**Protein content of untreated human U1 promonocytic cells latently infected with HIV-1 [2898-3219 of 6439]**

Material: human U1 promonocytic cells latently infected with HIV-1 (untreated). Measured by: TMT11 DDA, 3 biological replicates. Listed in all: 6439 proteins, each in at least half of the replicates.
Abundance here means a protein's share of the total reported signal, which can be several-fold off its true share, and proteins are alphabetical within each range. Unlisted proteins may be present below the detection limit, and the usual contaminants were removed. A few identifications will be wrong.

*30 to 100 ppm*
Gene name	Description
ABCB10	ATP-binding cassette sub-family B member 10, mitochondrial
ABHD16A	Phosphatidylserine lipase ABHD16A
ABRACL	Costars family protein ABRACL
ACTL8	Actin-like protein 8
ADD1	Alpha-adducin
ADPRS	ADP-ribosylhydrolase ARH3
AGO2	Protein argonaute-2
AK4	Adenylate kinase 4, mitochondrial
ANKLE2	Ankyrin repeat and LEM domain-containing protein 2
ANKS1A	Ankyrin repeat and SAM domain-containing protein 1A
ANKZF1	tRNA endonuclease ANKZF1
AP2S1	AP-2 complex subunit sigma
ARAF	Serine/threonine-protein kinase A-Raf
ARFGAP1	ADP-ribosylation factor GTPase-activating protein 1
ARHGEF18	Rho guanine nucleotide exchange factor 18
ARMC10	Armadillo repeat-containing protein 10
ASAP1	Arf-GAP with SH3 domain, ANK repeat and PH domain-containing protein 1
ASCC2	Activating signal cointegrator 1 complex subunit 2
ATXN3	Ataxin-3
AURKA	Aurora kinase A
AURKB	Aurora kinase B
BABAM2	BRISC and BRCA1-A complex member 2
BTAF1	TATA-binding protein-associated factor 172
C1D	Nuclear nucleic acid-binding protein C1D
C2CD5	C2 domain-containing protein 5
CCDC86	Coiled-coil domain-containing protein 86
CCDC9	Coiled-coil domain-containing protein 9
CCNH	Cyclin-H
CCNK	Cyclin-K
CCNT1	Cyclin-T1
CDK11B	Cyclin-dependent kinase 11B
CDK13	Cyclin-dependent kinase 13
CDKAL1	Threonylcarbamoyladenosine tRNA methylthiotransferase
CDKN2C	Cyclin-dependent kinase 4 inhibitor C
CFAP298	Cilia- and flagella-associated protein 298
CHAC2	Glutathione-specific gamma-glutamylcyclotransferase 2
CHD3	Chromodomain-helicase-DNA-binding protein 3
CIAO2A	Cytosolic iron-sulfur assembly component 2A
CIAO2B	Cytosolic iron-sulfur assembly component 2B
CLCC1	Chloride channel CLIC-like protein 1
CLNS1A	Methylosome subunit pICln
CLPTM1	Putative lipid scramblase CLPTM1
CLYBL	Citramalyl-CoA lyase, mitochondrial
COA3	Cytochrome c oxidase assembly factor 3 homolog, mitochondrial
COG7	Conserved oligomeric Golgi complex subunit 7
COMMD4	COMM domain-containing protein 4
COPS7A	COP9 signalosome complex subunit 7a
COX7A2L	Cytochrome c oxidase subunit 7A2-like, mitochondrial
CRELD2	Protein disulfide isomerase CRELD2
CUTC	Copper homeostasis protein cutC homolog
DAP3	Small ribosomal subunit protein mS29
DCAF13	DDB1- and CUL4-associated factor 13
DCUN1D1	DCN1-like protein 1
DDB2	DNA damage-binding protein 2
DDX19B	ATP-dependent RNA helicase DDX19B
DDX54	ATP-dependent RNA helicase DDX54
DGKZ	Diacylglycerol kinase zeta
DIABLO	Diablo IAP-binding mitochondrial protein
DMAP1	DNA methyltransferase 1-associated protein 1
DMXL2	DmX-like protein 2
DNAJB12	DnaJ homolog subfamily B member 12
DNTTIP1	Deoxynucleotidyltransferase terminal-interacting protein 1
DOCK5	Dedicator of cytokinesis protein 5
DOK1	Docking protein 1
DR1	Protein Dr1
DUSP12	Dual specificity protein phosphatase 12
DYRK1A	Dual specificity tyrosine-phosphorylation-regulated kinase 1A
EARS2	Nondiscriminating glutamyl-tRNA synthetase EARS2, mitochondrial
EHMT2	Histone-lysine N-methyltransferase EHMT2
EIF2AK4	eIF-2-alpha kinase GCN2
ERCC3	General transcription and DNA repair factor IIH helicase/translocase subunit XPB
ERGIC3	Endoplasmic reticulum-Golgi intermediate compartment protein 3
EXOSC6	Exosome complex component MTR3
FAM114A2	Protein FAM114A2
FASTKD5	FAST kinase domain-containing protein 5, mitochondrial
FBXO3	F-box only protein 3
FCHO1	F-BAR domain only protein 1
FCHSD2	F-BAR and double SH3 domains protein 2
FHIP2A	FHF complex subunit HOOK interacting protein 2A
FTSJ1	tRNA (cytidine(32)/guanosine(34)-2'-O)-methyltransferase
FYB1	FYN-binding protein 1
GADD45GIP1	Large ribosomal subunit protein mL64
GAS7	Growth arrest-specific protein 7
GBA1	Lysosomal acid glucosylceramidase
GCHFR	GTP cyclohydrolase 1 feedback regulatory protein
GEMIN6	Gem-associated protein 6
GINS3	DNA replication complex GINS protein PSF3
GMIP	GEM-interacting protein
GMNN	Geminin
GMPPA	Mannose-1-phosphate guanylyltransferase regulatory subunit alpha
GMPR2	GMP reductase 2
GNAQ	Guanine nucleotide-binding protein G(q) subunit alpha
GNE	Bifunctional UDP-N-acetylglucosamine 2-epimerase/N-acetylmannosamine kinase
GNPNAT1	Glucosamine 6-phosphate N-acetyltransferase
GOSR1	Golgi SNAP receptor complex member 1
GPATCH8	G patch domain-containing protein 8
GPT2	Alanine aminotransferase 2
GSK3A	Glycogen synthase kinase-3 alpha
H1-4	Histone H1.4
HACD3	Very-long-chain (3R)-3-hydroxyacyl-CoA dehydratase 3
HERC4	Probable E3 ubiquitin-protein ligase HERC4
HMMR	Hyaluronan mediated motility receptor
IFT27	Intraflagellar transport protein 27 homolog
IKBIP	Inhibitor of nuclear factor kappa-B kinase-interacting protein
IL18	Interleukin-18
INF2	Inverted formin-2
INTS8	Integrator complex subunit 8
INTS9	Integrator complex subunit 9
IRAK4	Interleukin-1 receptor-associated kinase 4
ISCU	Iron-sulfur cluster assembly enzyme ISCU
ITPR1	Inositol 1,4,5-trisphosphate-gated calcium channel ITPR1
IVD	Isovaleryl-CoA dehydrogenase, mitochondrial
KAT7	Histone acetyltransferase KAT7
KDM5C	Lysine-specific demethylase 5C
KGD4	Alpha-ketoglutarate dehydrogenase component 4
KHDC4	KH homology domain-containing protein 4
KNL1	Outer kinetochore KNL1 complex subunit KNL1
KRI1	Protein KRI1 homolog
LAMP2	Lysosome-associated membrane glycoprotein 2
LAMTOR5	Ragulator complex protein LAMTOR5
LANCL2	LanC-like protein 2
LEMD2	LEM domain-containing protein 2
LIMD1	LIM domain-containing protein 1
LMO7	LIM domain only protein 7
LSM5	U6 snRNA-associated Sm-like protein LSm5
LTN1	E3 ubiquitin-protein ligase listerin
LYPLAL1	Lysophospholipase-like protein 1
MAP3K4	Mitogen-activated protein kinase kinase kinase 4
MARCKSL1	MARCKS-related protein
MAVS	Mitochondrial antiviral-signaling protein
MBD2	Methyl-CpG-binding domain protein 2
MCU	Calcium uniporter protein, mitochondrial
MED16	Mediator of RNA polymerase II transcription subunit 16
MED18	Mediator of RNA polymerase II transcription subunit 18
MED23	Mediator of RNA polymerase II transcription subunit 23
MED24	Mediator of RNA polymerase II transcription subunit 24
MED29	Mediator of RNA polymerase II transcription subunit 29
MED4	Mediator of RNA polymerase II transcription subunit 4
METTL3	N(6)-adenosine-methyltransferase catalytic subunit METTL3
MNAT1	CDK-activating kinase assembly factor MAT1
MOB3A	MOB kinase activator 3A
MPHOSPH6	M-phase phosphoprotein 6
MPP1	55 kDa erythrocyte membrane protein
MRPL17	Large ribosomal subunit protein bL17m
MRPL24	Large ribosomal subunit protein uL24m
MRPL43	Large ribosomal subunit protein mL43
MRPL46	Large ribosomal subunit protein mL46
MRPL47	Large ribosomal subunit protein uL29m
MRPL49	Large ribosomal subunit protein mL49
MRPS12	Small ribosomal subunit protein uS12m
MRPS30	Large ribosomal subunit protein mL65
MRPS31	Small ribosomal subunit protein mS31
MRPS6	Small ribosomal subunit protein bS6m
MSTO1	Protein misato homolog 1
MTA1	Metastasis-associated protein MTA1
MTIF2	Translation initiation factor IF-2, mitochondrial
MYD88	Myeloid differentiation primary response protein MyD88
NDUFA13	NADH dehydrogenase [ubiquinone] 1 alpha subcomplex subunit 13
NDUFA7	NADH dehydrogenase [ubiquinone] 1 alpha subcomplex subunit 7
NDUFB11	NADH dehydrogenase [ubiquinone] 1 beta subcomplex subunit 11, mitochondrial
NDUFB3	NADH dehydrogenase [ubiquinone] 1 beta subcomplex subunit 3
NDUFB5	NADH dehydrogenase [ubiquinone] 1 beta subcomplex subunit 5, mitochondrial
NDUFC2	NADH dehydrogenase [ubiquinone] 1 subunit C2
NDUFS8	NADH dehydrogenase [ubiquinone] iron-sulfur protein 8, mitochondrial
NPTN	Neuroplastin
NRAS	GTPase NRas
NSRP1	Nuclear speckle splicing regulatory protein 1
NUDT16L1	Tudor-interacting repair regulator protein
NUDT19	Acyl-coenzyme A diphosphatase NUDT19
NUDT9	ADP-ribose pyrophosphatase, mitochondrial
NUP43	Nucleoporin Nup43
OPA3	Optic atrophy 3 protein
OSBPL9	Oxysterol-binding protein-related protein 9
PC	Pyruvate carboxylase, mitochondrial
PCF11	Pre-mRNA cleavage complex 2 protein Pcf11
PCYOX1	Prenylcysteine oxidase 1
PDCD2	Programmed cell death protein 2
PDPR	Pyruvate dehydrogenase phosphatase regulatory subunit, mitochondrial
PECAM1	Platelet endothelial cell adhesion molecule
PHKB	Phosphorylase b kinase regulatory subunit beta
PHKG2	Phosphorylase b kinase gamma catalytic chain, liver/testis isoform
PIH1D1	PIH1 domain-containing protein 1
PINX1	PIN2/TERF1-interacting telomerase inhibitor 1
PIP4K2A	Phosphatidylinositol 5-phosphate 4-kinase type-2 alpha
PLCB2	1-phosphatidylinositol 4,5-bisphosphate phosphodiesterase beta-2
PLEKHA2	Pleckstrin homology domain-containing family A member 2
PLEKHD1	Pleckstrin homology domain-containing family D member 1
PLEKHO2	Pleckstrin homology domain-containing family O member 2
PLS1	Plastin-1
PNPO	Pyridoxine-5'-phosphate oxidase
POGLUT1	Protein O-glucosyltransferase 1
POLR1F	DNA-directed RNA polymerase I subunit RPA43
POLR2C	DNA-directed RNA polymerase II subunit RPB3
PPIL3	Peptidyl-prolyl cis-trans isomerase-like 3
PPP1CB	Serine/threonine-protein phosphatase PP1-beta catalytic subunit
PPP1R2	Protein phosphatase inhibitor 2
PPP1R21	Protein phosphatase 1 regulatory subunit 21
PPP1R9B	Neurabin-2
PPP2R1B	Serine/threonine-protein phosphatase 2A 65 kDa regulatory subunit A beta isoform
PPP2R5D	Serine/threonine-protein phosphatase 2A 56 kDa regulatory subunit delta isoform
PPP3R1	Calcineurin subunit B type 1
PRKACA	cAMP-dependent protein kinase catalytic subunit alpha
PSD4	PH and SEC7 domain-containing protein 4
PSTPIP1	Proline-serine-threonine phosphatase-interacting protein 1
PTBP3	Polypyrimidine tract-binding protein 3
PTGR3	Prostaglandin reductase 3
PYCR2	Pyrroline-5-carboxylate reductase 2
Q6ZSR9	Uncharacterized protein FLJ45252
RAB37	Ras-related protein Rab-37
RAB5A	Ras-related protein Rab-5A
RAB8B	Ras-related protein Rab-8B
RABL3	Rab-like protein 3
RACGAP1	Rac GTPase-activating protein 1
RAD1	Cell cycle checkpoint protein RAD1
RARS2	Probable arginine--tRNA ligase, mitochondrial
RBM34	RNA-binding protein 34
RBMS1	RNA-binding motif, single-stranded-interacting protein 1
RBX1	E3 ubiquitin-protein ligase RBX1
RCOR1	REST corepressor 1
RDH14	Retinol dehydrogenase 14
RETN	Resistin
RETSAT	All-trans-retinol 13,14-reductase
RFK	Riboflavin kinase
RHOT2	Mitochondrial Rho GTPase 2
RIC8A	Chaperone Ric-8A
RMC1	Regulator of MON1-CCZ1 complex
RNASEH2C	Ribonuclease H2 subunit C
RNF214	RING finger protein 214
RNGTT	mRNA-capping enzyme
RPS27L	Ribosomal protein eS27-like
RRP8	Ribosomal RNA-processing protein 8
RSL24D1	Probable ribosome biogenesis protein RLP24
RUNX1	Runt-related transcription factor 1
RWDD1	RWD domain-containing protein 1
SAMD9	Sterile alpha motif domain-containing protein 9
SAP130	Histone deacetylase complex subunit SAP130
SATB2	DNA-binding protein SATB2
SCAF1	Splicing factor, arginine/serine-rich 19
SCAF8	SR-related and CTD-associated factor 8
SCARB2	Lysosome membrane protein 2
SCCPDH	Saccharopine dehydrogenase-like oxidoreductase
SCO1	Protein SCO1 homolog, mitochondrial
SCYL1	N-terminal kinase-like protein
SCYL2	SCY1-like protein 2
SEL1L	Protein sel-1 homolog 1
SELENOH	Selenoprotein H
SFSWAP	Splicing factor, suppressor of white-apricot homolog
SFXN3	Sideroflexin-3
SLC1A4	Neutral amino acid transporter A
SLC25A22	Mitochondrial glutamate carrier 1
SLC35B2	Adenosine 3'-phospho 5'-phosphosulfate transporter 1
SLC4A2	Anion exchange protein 2
SLC7A1	High affinity cationic amino acid transporter 1
SLMAP	Sarcolemmal membrane-associated protein
SMAD2	Mothers against decapentaplegic homolog 2
SMG9	Nonsense-mediated mRNA decay factor SMG9
SMPD4	Sphingomyelin phosphodiesterase 4
SORBS3	Vinexin
SPAG7	Sperm-associated antigen 7
SPCS3	Signal peptidase complex subunit 3
SPEN	Msx2-interacting protein
SPOUT1	28S rRNA (uridine-N(3))-methyltransferase
STAM	Signal transducing adapter molecule 1
STK38	Serine/threonine-protein kinase 38
STRBP	Spermatid perinuclear RNA-binding protein
STX12	Syntaxin-12
STXBP1	Syntaxin-binding protein 1
SUPT4H1	Transcription elongation factor SPT4
SURF6	Surfeit locus protein 6
SZRD1	SUZ RNA-binding domain-containing
TAB1	TGF-beta-activated kinase 1 and MAP3K7-binding protein 1
TBC1D9B	TBC1 domain family member 9B
TBK1	Serine/threonine-protein kinase TBK1
TDP2	Tyrosyl-DNA phosphodiesterase 2
TERF2IP	Telomeric repeat-binding factor 2-interacting protein 1
TES	Testin
TEX10	Testis-expressed protein 10
TFB2M	Dimethyladenosine transferase 2, mitochondrial
THEM6	Protein THEM6
THOC6	THO complex subunit 6
TKFC	Triokinase/FMN cyclase
TMA16	Translation machinery-associated protein 16
TMED3	Transmembrane emp24 domain-containing protein 3
TMED4	Transmembrane emp24 domain-containing protein 4
TNFAIP8L2	Tumor necrosis factor alpha-induced protein 8-like protein 2
TNKS1BP1	182 kDa tankyrase-1-binding protein
TOLLIP	Toll-interacting protein
TOM1	Target of Myb1 membrane trafficking protein
TP53RK	EKC/KEOPS complex subunit TP53RK
TPP1	Tripeptidyl-peptidase 1
TPSAB1	Tryptase alpha/beta-1
TRAPPC12	Trafficking protein particle complex subunit 12
TRIAP1	TP53-regulated inhibitor of apoptosis 1
TRIM24	Transcription intermediary factor 1-alpha
TSR2	Pre-rRNA-processing protein TSR2 homolog
TTN	Titin
TUBB2B	Tubulin beta-2B chain
UBE2L6	Ubiquitin/ISG15-conjugating enzyme E2 L6
UBE2T	Ubiquitin-conjugating enzyme E2 T
UBE3C	Ubiquitin-protein ligase E3C
UBXN6	UBX domain-containing protein 6
UIMC1	BRCA1-A complex subunit RAP80
UXT	Protein UXT
VAV3	Guanine nucleotide exchange factor VAV3
VPS13A	Intermembrane lipid transfer protein VPS13A
VPS26B	Vacuolar protein sorting-associated protein 26B
VPS28	Vacuolar protein sorting-associated protein 28 homolog
VPS33B	Vacuolar protein sorting-associated protein 33B
WASHC4	WASH complex subunit 4
WDR26	WD repeat-containing protein 26
WDR55	WD repeat-containing protein 55
WDR6	tRNA (34-2'-O)-methyltransferase regulator WDR6
WDR76	WD repeat-containing protein 76
WDR77	Methylosome protein WDR77
WIPI2	WD repeat domain phosphoinositide-interacting protein 2
YJU2	Splicing factor YJU2
YTHDF3	YTH domain-containing family protein 3
ZEB2	Zinc finger E-box-binding homeobox 2
ZNF451	E3 SUMO-protein ligase ZNF451
ZNF598	E3 ubiquitin-protein ligase ZNF598
ZNF787	Zinc finger protein 787
ZWINT	Outer kinetochore KNL1 complex subunit ZWINT